Title: myh11, Myosin heavy chain 11 in Xenopus tropicalis [A0A6I8SCY5]

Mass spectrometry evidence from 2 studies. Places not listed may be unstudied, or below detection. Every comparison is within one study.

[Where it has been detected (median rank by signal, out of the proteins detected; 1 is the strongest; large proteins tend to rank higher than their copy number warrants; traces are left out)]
- back skin | #22 of 2100 (1 study)
- toe tip | #180 of 2300 (1 study)
- toe tip with claw | #220 of 2100 (1 study)

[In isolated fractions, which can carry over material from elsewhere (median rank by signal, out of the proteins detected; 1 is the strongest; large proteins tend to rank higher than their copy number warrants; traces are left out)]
- skin, stratum corneum | #360 of 1200 (1 study)

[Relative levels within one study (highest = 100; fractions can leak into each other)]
- back skin 100, toe tip 8, toe tip with claw 7

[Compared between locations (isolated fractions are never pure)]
- Xenopus tropicalis; clawless outer toe tips vs back skin: 13× lower (n=3)
- Xenopus tropicalis; clawed inner toe tips vs back skin: 12× lower (n=3)